# Hras (GTPase HRas) in Mus musculus

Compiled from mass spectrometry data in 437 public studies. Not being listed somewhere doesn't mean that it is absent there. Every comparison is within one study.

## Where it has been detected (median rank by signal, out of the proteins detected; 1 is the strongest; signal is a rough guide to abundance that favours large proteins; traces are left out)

- frontal cortex: #340 of 4200 (3 studies, 170 to 1000)
- dentate gyrus: #380 of 3800 (2 studies, 330 to 440)
- hippocampal graft (Homo sapiens with Mus musculus): #570 of 7600 (1 study)
- hypothalamus: #480 of 5000 (8 studies, middle half 440 to 720)
- olfactory bulb: #510 of 5200 (2 studies, 500 to 520)
- mixed forebrain culture: #430 of 3300 (1 study)
- ventral tegmental area: #460 of 3200 (1 study)
- striatum: #560 of 4700 (11 studies, middle half 430 to 760)
- nucleus accumbens: #340 of 1600 (4 studies, 280 to 400)
- cortex: #500 of 3400 (4 studies, 350 to 600)
- cardiomyocytes: #510 of 3200 (2 studies, 240 to 770)
- hepatoma cells: #860 of 8600 (1 study)
- thalamus: #680 of 5200 (2 studies, 420 to 930)
- Hepa 1-6 cells: #830 of 7800 (1 study)
- subcutaneous adipose tissue: #910 of 8700 (1 study)
- ventral mesencephalon: #400 of 1500 (1 study)
- cerebellum: #640 of 3600 (11 studies, middle half 550 to 900)
- cerebral cortex: #740 of 4800 (14 studies, middle half 670 to 900)
- spinal cord: #610 of 3300 (3 studies, 400 to 1100)
- hippocampus: #690 of 4100 (39 studies, middle half 480 to 940)
- cultured microglia: #920 of 7000 (1 study)
- brain: #780 of 5000 (42 studies, middle half 560 to 1300)
- motor cortex: #510 of 2100 (1 study)
- hippocampal neurons: #960 of 7300 (2 studies, 720 to 1200)
- medial prefrontal cortex: #550 of 2400 (1 study)
- caudate putamen: #430 of 1500 (1 study)
- medial forebrain bundle: #440 of 1500 (1 study)
- skin: #840 of 5100 (2 studies, 670 to 1000)
- forebrain: #810 of 4700 (2 studies, 510 to 1100)
- visceral adipose tissue: #1100 of 8700 (1 study)
- Paneth cells: #900 of 4600 (1 study)
- pancreatic cancer cells: #1100 of 7100 (1 study)
- cortical neurons: #1000 of 6000 (5 studies, 450 to 2500)
- glomerulus: #1100 of 6200 (4 studies, 690 to 3600)
- adipose tissue: #1100 of 6500 (1 study)
- midbrain: #1000 of 5100 (1 study)
- Paneth cells (Mus musculus with Salmonella enterica): #960 of 4600 (1 study)
- brainstem: #1000 of 5000 (2 studies, 890 to 1100)
- glomerular endothelial cells: #960 of 4000 (1 study)
- primary neurons: #1600 of 9200 (1 study)
- prefrontal cortex: #1300 of 6200 (3 studies, 400 to 1700)
- stomach: #1400 of 7700 (3 studies, 1200 to 2100)
- cecal submucosal edema: #760 of 2100 (1 study)
- gonadal white adipocytes: #1500 of 7600 (1 study)
- kidney glomerulus: #1600 of 8800 (1 study)
- colon (Mus musculus with Citrobacter rodentium): #1200 of 4700 (1 study)
- microglia: #1400 of 6300 (7 studies, 610 to 3600)
- cultured hippocampal neurons: #1200 of 4400 (1 study)
- astrocytes: #1600 of 6800 (2 studies, 1400 to 1700)
- BV-2 cells: #1600 of 7100 (2 studies, 1400 to 1800)
- liver-recruited macrophages: #1300 of 4600 (1 study)
- cortico-hippocampal neurons: #1200 of 3800 (1 study)
- kidney: #1400 of 5100 (21 studies, middle half 1100 to 2100)
- retina: #1400 of 4800 (9 studies, middle half 1300 to 2000)
- RIL-175 cells: #890 of 1900 (1 study)
- hippocampal CA pyramidal cell layer: #1300 of 3800 (1 study)
- small intestine: #1600 of 6000 (2 studies, 1200 to 2100)
- right atrium: #1600 of 5500 (2 studies, 1300 to 1800)
- lung: #1700 of 5700 (16 studies, middle half 1100 to 2200)
- spinal cord stem cell cultures: #1500 of 4900 (1 study)
- gonadal adipose tissue: #1800 of 6400 (1 study)
- left atrium: #1600 of 5300 (2 studies, 1200 to 2000)
- small intestine epithelium: #1600 of 4900 (1 study)
- nucleus pulposus: #1500 of 4300 (1 study)
- epididymal white adipose tissue: #1700 of 5500 (4 studies, 1500 to 1800)
- late 2-cell embryo: #1700 of 5200 (2 studies, 1600 to 1700)
- mesangial cells: #1400 of 3500 (1 study)
- fibroblasts: #2100 of 7900 (1 study)
- neural retina: #1900 of 6200 (2 studies, 740 to 3000)
- left ventricle: #1700 of 4900 (4 studies, 770 to 1900)
- back skin: #1400 of 3600 (1 study)
- rectus femoris muscle: #1200 of 2700 (1 study)
- dentate gyrus granule cell layer: #1500 of 3700 (1 study)
- calvarial osteoblasts: #1700 of 4800 (1 study)
- gastrocnemius muscle: #1300 of 2700 (5 studies, 830 to 1900)
- MII oocytes: #1800 of 5200 (2 studies, 1600 to 2000)
- tendon: #1500 of 3600 (1 study)
- heart: #1600 of 4400 (21 studies, middle half 1300 to 2200)
- kidney tubules: #1900 of 6100 (2 studies, 1600 to 2300)
- pulmonary artery smooth muscle cells: #1200 of 2200 (1 study)
- thoracic aorta: #2200 of 7900 (1 study)
- embryonic fibroblasts: #2000 of 6600 (12 studies, middle half 1800 to 2900)
- heart left ventricle: #1800 of 5000 (3 studies, 1800 to 2700)
- liver sinusoidal endothelial cells: #2000 of 6500 (1 study)
- macrophages: #1900 of 5500 (2 studies, 1300 to 2400)
- forepaw: #1500 of 3500 (1 study)
- right ventricle: #1800 of 4900 (3 studies, 820 to 1900)
- pancreatic cancer organoids: #1800 of 5100 (1 study)
- subcutaneous white adipose tissue: #2000 of 6100 (3 studies, 1300 to 2100)
- late 1-cell embryo: #1900 of 5200 (2 studies, 1800 to 2000)
- brown adipose tissue: #2000 of 5600 (6 studies, 1100 to 3300)
- forebrain excitatory neurons: #1800 of 4700 (1 study)
- circle of Willis: #1700 of 4000 (1 study)
- Purkinje cells: #1400 of 2600 (1 study)
- neocortex: #2000 of 5100 (1 study)
- leukemia stem cells: #2200 of 6100 (2 studies, 1900 to 2400)
- intestinal crypts: #1800 of 4100 (1 study)
- glomeruli: #2800 of 9700 (1 study)
- bEnd.3 cells: #2100 of 5600 (1 study)
- peripheral nerve: #1500 of 2900 (1 study)
- hepatocytes: #2000 of 5300 (4 studies, 1700 to 4500)
- T-cell blasts: #1800 of 4100 (1 study)
- spinal cord macrophages: #2600 of 8400 (1 study)
- soleus muscle: #2000 of 4800 (5 studies, 1500 to 2400)
- aortic root: #1400 of 2400 (1 study)
- muscle: #1700 of 3500 (2 studies, 1400 to 2100)
- quadriceps muscle: #2000 of 4700 (2 studies, 1800 to 2200)
- morula: #1900 of 4300 (2 studies, 1800 to 2100)
- oocytes: #1600 of 2800 (6 studies, 720 to 3000)
- dorsal root ganglion macrophages: #1300 of 1900 (1 study)
- saliva: #1600 of 2700 (1 study)
- large intestine: #2600 of 7300 (1 study)
- liver: #2200 of 5400 (53 studies, middle half 1700 to 2800)
- skeletal muscle: #1900 of 3800 (7 studies, 1300 to 2900)
- bone marrow-derived dendritic cells (Mus musculus with Murine coronavirus): #1600 of 2600 (1 study)
- tibialis anterior muscle: #1600 of 2400 (2 studies, 1200 to 1900)
- diaphragm: #2500 of 6100 (1 study)
- podocytes: #2400 of 5500 (2 studies, 1100 to 3600)
- sperm: #2000 of 4000 (2 studies, 1700 to 2400)
- bone marrow-derived dendritic cells: #1600 of 2600 (1 study)
- pluripotent stem cells: #2700 of 7000 (1 study)
- blastocyst: #2400 of 5200 (2 studies, 2100 to 2700)
- brain endothelial cells: #2500 of 5500 (3 studies, 1000 to 2900)
- immortalized bone marrow-derived macrophages: #2200 of 4300 (2 studies, 1900 to 2600)
- MutuDC cells: #2700 of 6400 (1 study)
- Th17 cells: #2400 of 4600 (2 studies, 1500 to 3300)
- neuroblastoma tumor: #3200 of 8200 (2 studies, 3000 to 3500)
- intestinal epithelial cells: #3000 of 7300 (1 study)
- γδT17 cells: #2800 of 6100 (1 study)
- intestine: #3200 of 7800 (2 studies, 1800 to 4600)
- aorta: #2400 of 4400 (3 studies, 220 to 2900)
- spinal cord neural stem cells: #2700 of 5400 (1 study)
- Th2 cells: #3100 of 7200 (1 study)
- pancreatic islets: #3500 of 8400 (3 studies, 3000 to 5000)
- bone marrow-derived macrophages: #3100 of 6500 (3 studies, 1300 to 5300)
- C2C12 cells: #3400 of 7200 (1 study)
- thymus: #3000 of 5700 (2 studies, 2000 to 4000)
- colon: #3700 of 8200 (4 studies, 1700 to 4700)
- tenocytes: #3200 of 6200 (1 study)
- lung tumor: #2800 of 4400 (1 study)
- NIH-3T3 cells: #3200 of 5500 (4 studies, 1900 to 4200)
- CD8 T cells: #3600 of 6800 (2 studies, 3200 to 4000)
- hematopoietic progenitor cells: #3600 of 6600 (1 study)
- spleen: #3900 of 7500 (7 studies, 420 to 6100)
- pancreas: #3900 of 7400 (2 studies, 3100 to 4700)
- cardiac outflow tract: #3600 of 6200 (1 study)
- pericytes: #3200 of 5000 (1 study)
- LLC cells: #3400 of 5500 (1 study)
- MH22a cells: #3700 of 6300 (1 study)
- colon epithelium (Mus musculus with Citrobacter rodentium): #3700 of 6300 (1 study)
- IMG microglial cells: #4100 of 7700 (2 studies, 2900 to 5300)
- ovary: #4200 of 7900 (1 study)
- mIMCD3 cells: #3600 of 5400 (1 study)
- colon epithelial cells: #3700 of 5800 (2 studies, 2900 to 4400)
- embryonic stem cells: #3900 of 6400 (5 studies, 1900 to 4900)
- blood myeloid cells: #3800 of 6000 (1 study)
- cortical astrocytes: #4200 of 6500 (1 study)
- somites: #4700 of 7500 (1 study)
- mast cells: #4400 of 6600 (1 study)
- testis: #5300 of 9500 (2 studies, 3400 to 7300)
- anterior presomitic mesoderm: #4800 of 7500 (1 study)
- posterior presomitic mesoderm: #4800 of 7400 (1 study)
- CD4+ T cells: #4800 of 7400 (2 studies)
- bone marrow inflammatory monocytes: #4600 of 6700 (1 study)
- bone marrow: #4900 of 7600 (2 studies, 4000 to 5900)

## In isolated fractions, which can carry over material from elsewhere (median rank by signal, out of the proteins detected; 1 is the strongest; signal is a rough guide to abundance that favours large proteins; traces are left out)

- T-cell blasts, T-cell immunological synaptosomes: #270 of 3300 (1 study)
- brain, myelin: #180 of 1300 (2 studies, 160 to 190)
- inferior colliculus, synaptosome-enriched P2 fraction: #400 of 4700 (1 study)
- striatum, synaptic membranes: #300 of 2700 (2 studies, 240 to 350)
- striatum, synaptosomes: #520 of 7800 (1 study)
- brain, synaptoneurosomes: #430 of 4300 (1 study)
- brain, extracellular vesicles: #270 of 1600 (2 studies, 250 to 280)
- hippocampus, synaptosomes: #470 of 4900 (4 studies, 280 to 1300)
- dental epithelium, cytoplasm: #210 of 790 (1 study)
- cultured cancer cell lines, extracellular vesicles: #290 of 1400 (1 study)
- K7M2 cells, extracellular vesicles: #210 of 700 (1 study)
- B16-F10 cells, extracellular vesicles: #310 of 1400 (2 studies, 230 to 400)
- forebrain, integral membranes: #370 of 1900 (1 study)
- retina, membranes: #560 of 4200 (1 study)
- synaptosomes: #420 of 2300 (2 studies, 400 to 440)
- dental epithelium, nucleus: #410 of 2000 (1 study)
- B16-F1R2 cells, extracellular vesicles: #390 of 1500 (1 study)
- hippocampus, FACS-sorted mossy fiber synaptosomes: #510 of 2400 (1 study)
- brain, mitochondria: #520 of 2400 (3 studies, 460 to 550)
- cerebral cortex, synaptoneurosomes: #810 of 5500 (2 studies, 420 to 1200)
- brain and spinal cord, myelin: #740 of 4400 (1 study)
- prefrontal cortex, synaptic membranes: #640 of 3100 (1 study)
- cerebral cortex, synaptosomes: #970 of 6400 (2 studies, 740 to 1200)
- T-cell blasts, exosomes: #680 of 3100 (1 study)
- bone marrow, membranes: #1200 of 8500 (1 study)
- hippocampus, synaptic membranes: #710 of 2900 (1 study)
- brain, membranes: #860 of 4300 (2 studies, 820 to 890)
- cerebellum, synaptic membranes: #790 of 3000 (1 study)
- heart, membranes: #890 of 3800 (2 studies, 750 to 1000)
- hippocampus, cytosol: #1500 of 7800 (1 study)
- cortical neuron neurites, neurites: #1200 of 4500 (1 study)
- cerebral cortex, cytosol: #1600 of 8200 (1 study)
- small intestinal epithelial cells, membranes: #1900 of 6400 (1 study)

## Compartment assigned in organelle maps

- plasma membrane: cortical neurons, liver, E14TG2a cells

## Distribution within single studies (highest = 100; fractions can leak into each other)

- brain 100, kidney 47, liver 32
- lung 100, kidney 38, spleen 13, thymus 10
- cultured microglia 100, microglia 69, BV-2 cells 41
- brain 100, small intestine 43, lung 31, gonadal adipose tissue 28, down to bone marrow 8
- striatum 100, septum 97, frontal cortex 92, tectum 91, down to cerebellum 48

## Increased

- brain of C57BL/6J mice; 4 weeks vs 1 week of age: 1.5x (n=9)
- CD8+ T cells from wild-type mice; CD3/CD28 stimulation for 48 h vs not stimulated, Foxk1 knockout: 2.6x (n=4)
- mouse embryonic fibroblasts and early iPSC colonies during reprogramming with Yamanaka factors; CYLD-deficient vs wild-type, day 3 of reprogramming: 2x (n=3)
- mouse embryonic stem cell-derived gastruloids; 48 h vs 0 h: 2.4x (n=3)
- inguinal white adipose tissue of adult male C57BL/6J mice; high-fat diet-induced obesity vs chow-fed control: 1.8x (n=5)
- kidney of C57BL/6J mice; 4 weeks vs 1 week of age: 1.7x (n=10)
- cultured primary mouse mast cells; IgE and IL-4 vs untreated: 2.1x (n=4)
- cultured primary mouse mast cells; IL-4 and IL-33 vs untreated: 1.8x (n=4)
- cultured primary mouse mast cells; IgE, IL-4 and IL-33 vs untreated: 1.8x (n=4)
- neocortex lysate of CD-1 mice; E15.5 vs E14: 1.6x (n=3)
- oocytes isolated from mouse ovaries; postnatal day 5 vs day 2: 1.6x (n=6)
- pancreatic islets of female mice; beta-cell Vps41 knockout vs floxed control: 1.5x (n=3)
- sorted male germ cells from mouse testis; round spermatids vs late diplotene spermatocytes: 2.2x (n=3)
- sorted male germ cells from mouse testis; zygotene vs leptotene spermatocytes: 2.2x (n=3)

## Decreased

- single pre-implantation mouse embryos; FOXO inhibitor vs none, both under mTOR inhibitor for 5 days: 1.8x (n=4)
- mouse E14Tg2a embryonic stem cells; serum/LIF steady state vs 2iL ground state: 1.6x (n=3)
- mouse E14Tg2a embryonic stem cells; 2iL to serum/LIF for 3 days vs 2iL: 1.7x (n=3)
- mouse E14Tg2a embryonic stem cells; 2iL to serum/LIF for 7 days vs 2iL: 1.6x (n=3)
- cranial motor neurons induced from mouse embryonic stem cells; cyclopiazonic acid (36 h) vs untreated: 1.3x (n=2)
- gastrocnemius muscle of adult male mice; COX10 knockout vs wild type: 1.6x (n=3)
- immortalized bone-marrow-derived macrophages from mice; Pam3CSK4 priming then transfected Kdo2-lipid A vs untreated: quantified only in Untreated (n=3)
- mitochondria isolated from liver of adult C3H/HeJ mice; DEN-induced tumor vs saline-treated liver: 1.7x (n=8)
- cytoplasmic fraction of livers from 3-month-old C57BL/6 mice; hepatocyte-specific Atg7 knockout vs control: 1.6x
- lungs of adult mice with doxycycline-inducible Nedd4-2 deletion in lung epithelial cells and littermate controls; Nedd4-2 conditional knockout vs control, both on vehicle food: 1.6x (n=8)
- CD11b-positive microglia isolated from cerebrum of mice; APP NL-G-F knock-in vs wild type, 6 months old: 1.6x (n=3)
- CD11b-positive microglia isolated from cerebrum of mice; APP NL-G-F knock-in vs wild type, 12 months old: 2x (n=3)
- pancreas of mice; cerulein-induced acute pancreatitis vs sham: 1.8x (n=6)

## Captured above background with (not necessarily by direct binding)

- acyl-biotin exchange pull-downs from immortalized mouse bone marrow-derived macrophages; hydroxylamine-treated vs no-hydroxylamine control, untreated cells: quantified only in untreated HA+ (n=3)
- acyl-biotin exchange pull-downs from immortalized mouse bone marrow-derived macrophages; hydroxylamine-treated vs no-hydroxylamine control, LPS-stimulated cells: quantified only in LPS HA+ (n=3)

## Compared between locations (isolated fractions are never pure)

- Mus musculus; brain capillary fraction vs whole brain lysate: 2.6x lower (n=4)
- Mus musculus; isolated brain endothelial cells vs full brain tissue: 3.3x lower (n=4)
- Mus musculus; cerebellum vs frontal cortex: 2x lower (n=8)
- Mus musculus; kidney vs brain: 2.2x lower (n=2)
- Mus musculus; liver vs brain: 3.1x lower (n=2)
- Mus musculus; lung vs kidney: 2.2x higher (n=3)
- Mus musculus; mesangial cells vs endothelial cells: 1.8x lower (n=5)
- Mus musculus T-cell blasts; TIS vs parental cell lysate: 28x higher (n=3)
- Mus musculus T-cell blasts; exosomes vs parental cell lysate: 8.9x higher (n=3)
- Mus musculus T-cell blasts; TIS vs parental cell lysate: 19x higher (n=3)
- Mus musculus T-cell blasts; exosomes vs parental cell lysate: 25x higher (n=3)
- soleus muscle of mice, dissected into parts; tendon vs central muscle: 5.7x higher (n=4)
- soleus muscle of mice, dissected into parts; tendon vs muscle-tendon junction: 3.8x higher (n=4)